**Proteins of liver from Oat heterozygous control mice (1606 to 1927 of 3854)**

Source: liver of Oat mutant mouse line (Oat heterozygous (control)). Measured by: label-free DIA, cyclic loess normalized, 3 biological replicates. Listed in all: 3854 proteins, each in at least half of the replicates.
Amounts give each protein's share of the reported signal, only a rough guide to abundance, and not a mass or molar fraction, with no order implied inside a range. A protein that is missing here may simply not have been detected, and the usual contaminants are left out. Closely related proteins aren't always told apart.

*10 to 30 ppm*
gene name	name
Aadat	Kynurenine/alpha-aminoadipate aminotransferase, mitochondrial
Abcb4	Phosphatidylcholine translocator ABCB4
Abcd1	ATP-binding cassette sub-family D member 1
Ace	Angiotensin-converting enzyme
Acin1	Apoptotic chromatin condensation inducer in the nucleus
Acnat1	Acyl-coenzyme A amino acid N-acyltransferase 1
Acot13	Acyl-coenzyme A thioesterase 13
Acp6	Lysophosphatidic acid phosphatase type 6
Actr1a	Alpha-centractin
Add1	Alpha-adducin
Adh6a	Alcohol dehydrogenase 6A (class V)
Adi1	Acireductone dioxygenase
Adsl	Adenylosuccinate lyase
Afdn	Afadin
Agpat3	1-acyl-sn-glycerol-3-phosphate acyltransferase gamma
Aldh3a1	Aldehyde dehydrogenase, dimeric NADP-preferring
Alg5	Dolichyl-phosphate beta-glucosyltransferase
Ank1	Ankyrin-1
Anxa13	Annexin A13
Ap1s1	AP-1 complex subunit sigma-1A
Ap2a1	AP-2 complex subunit alpha-1
Ap3b1	AP-3 complex subunit beta-1
Ap3d1	AP-3 complex subunit delta-1
Arfgap2	ADP-ribosylation factor GTPase-activating protein 2
Arl3	ADP-ribosylation factor-like protein 3
Arpc3	Actin-related protein 2/3 complex subunit 3
Arrb1	Beta-arrestin-1
Atp1b3	Sodium/potassium-transporting ATPase subunit beta-3
Bag3	BAG family molecular chaperone regulator 3
Bbs2	BBSome complex member BBS2
Cab39	Calcium-binding protein 39
Cab39l	Calcium-binding protein 39-like
Cacybp	Calcyclin-binding protein
Cad	Multifunctional protein CAD
Carhsp1	Calcium-regulated heat stable protein 1
Casp6	Caspase-6
Cavin1	Caveolae-associated protein 1
Cd82	CD82 antigen
Cda	Cytidine deaminase
Cdc42bpb	Serine/threonine-protein kinase MRCK beta
Cdc5l	Cell division cycle 5-like protein
Cdh17	Cadherin-17
Cdk12	Cyclin-dependent kinase 12
Cenpv	Centromere protein V
Chchd2	Coiled-coil-helix-coiled-coil-helix domain-containing protein 2
Chp1	Calcineurin B homologous protein 1
Ckap4	Cytoskeleton-associated protein 4
Ckmt1	Creatine kinase U-type, mitochondrial
Clic4	Chloride intracellular channel protein 4
Clptm1	Putative lipid scramblase CLPTM1
Cnn1	Calponin-1
Cobll1	Cordon-bleu protein-like 1
Copg2	Coatomer subunit gamma-2
Cops8	COP9 signalosome complex subunit 8
Coq3	Ubiquinone biosynthesis O-methyltransferase, mitochondrial
Coq6	Ubiquinone biosynthesis monooxygenase COQ6, mitochondrial
Cox7c	Cytochrome c oxidase subunit 7C, mitochondrial
Cpne3	Copine-3
Crip2	Cysteine-rich protein 2
Crk	Adapter molecule crk
Crygs	Gamma-crystallin S
Csnk2a1	Casein kinase II subunit alpha
Csrp3	Cysteine and glycine-rich protein 3
Cstb	Cystatin-B
Ctnna2	Catenin alpha-2
Ctsa	Lysosomal protective protein
Cul1	Cullin-1
Cul3	Cullin-3
Cul5	Cullin-5
Cutc	Copper homeostasis protein cutC homolog
Cyfip1	Cytoplasmic FMR1-interacting protein 1
Cyp2b10	Cytochrome P450 2B10
Cyp2c67	Cytochrome P450, family 2, subfamily c, polypeptide 67
Cyp3a16	Cytochrome P450 3A16
Cyp4b1	Cytochrome P450 4B1
Cyp4v2	Cytochrome P450 4V2
Czib	CXXC motif containing zinc binding protein
Ddx19a	ATP-dependent RNA helicase DDX19A
Ddx39b	Spliceosome RNA helicase Ddx39b
Ddx3y	ATP-dependent RNA helicase DDX3Y
Ddx46	Probable ATP-dependent RNA helicase DDX46
Ddx6	Probable ATP-dependent RNA helicase DDX6
Dhrs11	Dehydrogenase/reductase SDR family member 11
Dhrs7b	Dehydrogenase/reductase SDR family member 7B
Dkc1	H/ACA ribonucleoprotein complex subunit DKC1
Dlg1	Disks large homolog 1
Dmd	Dystrophin
Dnaja2	DnaJ homolog subfamily A member 2
Dnajc11	DnaJ homolog subfamily C member 11
Dnm1	Dynamin-1
Dnm2	Dynamin-2
Dpysl4	Dihydropyrimidinase-related protein 4
Drg1	Developmentally-regulated GTP-binding protein 1
Dtx3l	E3 ubiquitin-protein ligase DTX3L
Dync1li1	Cytoplasmic dynein 1 light intermediate chain 1
Dync1li2	Cytoplasmic dynein 1 light intermediate chain 2
Ecpas	Proteasome adapter and scaffold protein ECM29
Ei24	Etoposide-induced protein 2.4
Eif3m	Eukaryotic translation initiation factor 3 subunit M
Eif4b	Eukaryotic translation initiation factor 4B
Emc3	ER membrane protein complex subunit 3
Eno2	Gamma-enolase
Erlin2	Erlin-2
Ezr	Ezrin
Fabp2	Fatty acid-binding protein, intestinal
Faim	Fas apoptotic inhibitory molecule 1
Fam234a	Protein FAM234A
Fam98a	Protein FAM98A
Fbp2	Fructose-1,6-bisphosphatase isozyme 2
Fcgrt	IgG receptor FcRn large subunit p51
Fermt3	Fermitin family homolog 3
Fis1	Mitochondrial fission 1 protein
Flot1	Flotillin-1
Flot2	Flotillin-2
Fmo2	Dimethylaniline monooxygenase [N-oxide-forming] 2
Fxr1	RNA-binding protein FXR1
Gch1	GTP cyclohydrolase 1
Gchfr	GTP cyclohydrolase 1 feedback regulatory protein
Gfap	Glial fibrillary acidic protein
Gfer	FAD-linked sulfhydryl oxidase ALR
Gfpt1	Glutamine--fructose-6-phosphate aminotransferase [isomerizing] 1
Gimap4	GTPase IMAP family member 4
Gjb1	Gap junction beta-1 protein
Gls	Glutaminase kidney isoform, mitochondrial
Gm4756	Predicted gene 4756
Gmfb	Glia maturation factor beta
Gmppb	Mannose-1-phosphate guanylyltransferase catalytic subunit beta
Gnaq	Guanine nucleotide-binding protein G(q) subunit alpha
Golga2	Golgin subfamily A member 2
Golim4	Golgi integral membrane protein 4
Gorasp2	Golgi reassembly-stacking protein 2
Gspt1	Eukaryotic peptide chain release factor GTP-binding subunit ERF3A
Gucy2e	Retinal guanylyl cyclase 1
Gusb	Beta-glucuronidase
H2-K1	H-2 class I histocompatibility antigen, K-B alpha chain
Hdhd5	Haloacid dehalogenase-like hydrolase domain-containing 5
Hk2	Hexokinase-2
Hkdc1	Hexokinase HKDC1
Hmox2	Heme oxygenase 2
Hnrnpdl	Heterogeneous nuclear ribonucleoprotein D-like
Hnrnpll	Heterogeneous nuclear ribonucleoprotein L-like
Hnrnpul1	Heterogeneous nuclear ribonucleoprotein U-like protein 1
Hpcal1	Hippocalcin-like protein 1
Hsd3b4	NADPH-dependent 3-keto-steroid reductase Hsd3b4
Hsd3b5	NADPH-dependent 3-keto-steroid reductase Hsd3b5
Hspa2	Heat shock-related 70 kDa protein 2
Huwe1	E3 ubiquitin-protein ligase HUWE1
Idh3g	Isocitrate dehydrogenase [NAD] subunit gamma 1, mitochondrial
Ighm	Immunoglobulin heavy constant mu
Igkv5-39	Immunoglobulin kappa variable 5-39
Ikbkb	Inhibitor of nuclear factor kappa-B kinase subunit beta
Ilf2	Interleukin enhancer-binding factor 2
Impdh2	Inosine-5'-monophosphate dehydrogenase 2
Inhca	Inhibitor of carbonic anhydrase
Iscu	Iron-sulfur cluster assembly enzyme ISCU
Itga1	Integrin alpha-1
Itih4	Inter alpha-trypsin inhibitor, heavy chain 4
Kank2	KN motif and ankyrin repeat domain-containing protein 2
Kif5c	Kinesin heavy chain isoform 5C
Klc4	Kinesin light chain 4
Krt19	Keratin, type I cytoskeletal 19
Lct	Lactase
Lgals1	Galectin-1
Lgals2	Galectin-2
Lsamp	Limbic system-associated membrane protein
Lsm3	U6 snRNA-associated Sm-like protein LSm3
Lyplal1	Lysophospholipase-like protein 1
Macf1	Microtubule-actin cross-linking factor 1, isoforms 1/2/3/4
Mcfd2	Multiple coagulation factor deficiency protein 2 homolog
Mecr	Enoyl-[acyl-carrier-protein] reductase, mitochondrial
Mesd	LRP chaperone MESD
Mfn2	Mitofusin-2
Mmab	Corrinoid adenosyltransferase MMAB
Mocs1	Molybdenum cofactor biosynthesis protein 1
Mpi	Mannose-6-phosphate isomerase
Mpp1	55 kDa erythrocyte membrane protein
Mrpl23	Large ribosomal subunit protein uL23m
Mrps27	Small ribosomal subunit protein mS27
Mrps34	Small ribosomal subunit protein mS34
Mtap	S-methyl-5'-thioadenosine phosphorylase
Mtcl1	Microtubule cross-linking factor 1
Mtco1	Cytochrome c oxidase subunit 1
Mtfp1	Mitochondrial fission process protein 1
Mtnd4	NADH-ubiquinone oxidoreductase chain 4
Mtor	Serine/threonine-protein kinase mTOR
Mtx2	Metaxin-2
Mvd	Diphosphomevalonate decarboxylase
Mvk	Mevalonate kinase
Myh13	Myosin, heavy polypeptide 13, skeletal muscle
Myl1	Myosin light chain 1/3, skeletal muscle isoform
Myo18a	Unconventional myosin-XVIIIa
Myo7b	Unconventional myosin-VIIb
Nap1l1	Nucleosome assembly protein 1-like 1
Nckap1	Nck-associated protein 1
Ndufb11	NADH dehydrogenase [ubiquinone] 1 beta subcomplex subunit 11, mitochondrial
Nfs1	Cysteine desulfurase
Nop56	Nucleolar protein 56
Nop58	Nucleolar protein 58
Nrdc	Nardilysin
Nt5c	5'(3')-deoxyribonucleotidase, cytosolic type
Osbp	Oxysterol-binding protein 1
Oxsm	3-oxoacyl-[acyl-carrier-protein] synthase, mitochondrial
Oxsr1	Serine/threonine-protein kinase OSR1
Pabpn1	Polyadenylate-binding protein 2
Pacsin1	Protein kinase C and casein kinase substrate in neurons protein 1
Pafah1b2	Platelet-activating factor acetylhydrolase IB subunit alpha2
Palm	Paralemmin-1
Parp3	Protein mono-ADP-ribosyltransferase PARP3
Pcdh1	Protocadherin 1
Pdcd4	Programmed cell death protein 4
Pdk1	[Pyruvate dehydrogenase (acetyl-transferring)] kinase isozyme 1, mitochondrial
Pepd	Xaa-Pro dipeptidase
Pex16	Peroxisomal membrane protein PEX16
Phyhd1	Phytanoyl-CoA dioxygenase domain-containing protein 1
Pik3r1	Phosphatidylinositol 3-kinase regulatory subunit alpha
Pitpna	Phosphatidylinositol transfer protein alpha isoform
Pitpnb	Phosphatidylinositol transfer protein beta isoform
Pkp2	Plakophilin-2
Plbd1	Phospholipase B-like 1
Pnn	Pinin
Ppil1	Peptidyl-prolyl cis-trans isomerase-like 1
Ppp6r3	Serine/threonine-protein phosphatase 6 regulatory subunit 3
Ppt1	Palmitoyl-protein thioesterase 1
Prkaa2	5'-AMP-activated protein kinase catalytic subunit alpha-2
Prkaca	cAMP-dependent protein kinase catalytic subunit alpha
Prpf6	Pre-mRNA-processing factor 6
Prph2	Peripherin-2
Psmd9	26S proteasome non-ATPase regulatory subunit 9
Ptcd3	Small ribosomal subunit protein mS39
Ptgr2	Prostaglandin reductase 2
Ptpa	Serine/threonine-protein phosphatase 2A activator
Pym1	Partner of Y14 and mago
Q5EBG8	Uncharacterized protein C1orf50 homolog
QNG1	Queuosine 5'-phosphate N-glycosylase/hydrolase
Rab5a	Ras-related protein Rab-5A
Rab5c	Ras-related protein Rab-5C
Rab8a	Ras-related protein Rab-8A
Rad23a	UV excision repair protein RAD23 homolog A
Raly	RNA-binding protein Raly
Ranbp2	E3 SUMO-protein ligase RanBP2
Rangap1	Ran GTPase-activating protein 1
Rap1a	Ras-related protein Rap-1A
Rap1b	Ras-related protein Rap-1b
Rap1gap	Rap1 GTPase-activating protein 1
Rbm14	RNA-binding protein 14
Rbmxl1	RNA binding motif protein, X-linked-like-1
Rbp4	Retinol-binding protein 4
Rcc1	Regulator of chromosome condensation
Rcvrn	Recoverin
Rdh5	Retinol dehydrogenase 5
Rhot2	Mitochondrial Rho GTPase 2
Rprd1b	Regulation of nuclear pre-mRNA domain-containing protein 1B
Rps15	Small ribosomal subunit protein uS19
Rps27l	Small ribosomal subunit protein eS27-like
Rps5	Small ribosomal subunit protein uS7
Rsl1d1	Ribosomal L1 domain-containing protein 1
Rtn3	Reticulon-3
Rtn4	Reticulon-4
Scarb2	Lysosome membrane protein 2
Scd1	Acyl-CoA desaturase 1
Scfd1	Sec1 family domain-containing protein 1
Scin	Scinderin
Sec23b	Protein transport protein Sec23B
Sec61a1	Protein transport protein Sec61 subunit alpha isoform 1
Serpina1c	Alpha-1-antitrypsin 1-3
Serpina3n	Serine protease inhibitor A3N
Serpinf2	Alpha-2-antiplasmin
Serping1	Plasma protease C1 inhibitor
Sf1	Splicing factor 1
Sf3a1	Splicing factor 3A subunit 1
Sh3bgrl	Adapter Sh3bgrl
Slc12a5	Solute carrier family 12 member 5
Slc16a1	Monocarboxylate transporter 1
Slc22a1	Solute carrier family 22 member 1
Slc25a45	Solute carrier family 25 member 45
Slc27a4	Long-chain fatty acid transport protein 4
Slc6a12	Sodium- and chloride-dependent betaine transporter
Slco1a4	Solute carrier organic anion transporter family member 1A4
Slco1a6	Solute carrier organic anion transporter family member 1A6
Smc1a	Structural maintenance of chromosomes protein 1A
Smu1	WD40 repeat-containing protein SMU1
Snap23	Synaptosomal-associated protein 23
Spcs1	Signal peptidase complex subunit 1
Srl	Sarcalumenin
Srp54	Signal recognition particle subunit SRP54
Srr	Serine racemase
Srsf5	Serine/arginine-rich splicing factor 5
Ssbp1	Single-stranded DNA-binding protein, mitochondrial
Steap4	Metalloreductase STEAP4
Stim1	Stromal interaction molecule 1
Sts	Steryl-sulfatase
Stx1b	Syntaxin-1B
Sult2a5	Sulfotransferase
Supt16h	FACT complex subunit SPT16
Surf1	Surfeit locus protein 1
Sv2a	Synaptic vesicle glycoprotein 2A
Synj2bp	Synaptojanin-2-binding protein
Tapbp	Tapasin
Tbcb	Tubulin-folding cofactor B
Thop1	Thimet oligopeptidase
Thrap3	Thyroid hormone receptor-associated protein 3
Thy1	Thy-1 membrane glycoprotein
Tjp1	Tight junction protein 1
Tjp2	Tight junction protein 2
Tlcd4	TLC domain-containing protein 4
Tm9sf3	Transmembrane 9 superfamily member 3
Tmco1	Calcium load-activated calcium channel
Tomm22	Mitochondrial import receptor subunit TOM22 homolog
Tpm2	Tropomyosin beta chain
Tram1	Translocating chain-associated membrane protein 1
Trim25	E3 ubiquitin/ISG15 ligase TRIM25
Ttc39c	Tetratricopeptide repeat protein 39C
Txndc17	Thioredoxin domain-containing protein 17
U2af1	Splicing factor U2AF 35 kDa subunit
Uba5	Ubiquitin-like modifier-activating enzyme 5
Ufm1	Ubiquitin-fold modifier 1
Ugt2b35	UDP-glucuronosyltransferase
Ugt2b38	UDP glucuronosyltransferase 2 family, polypeptide B38
Ugt3a1	UDP-glucuronosyltransferase 3A1
Usp10	Ubiquitin carboxyl-terminal hydrolase 10
Vamp2	Vesicle-associated membrane protein 2
Vnn1	Pantetheinase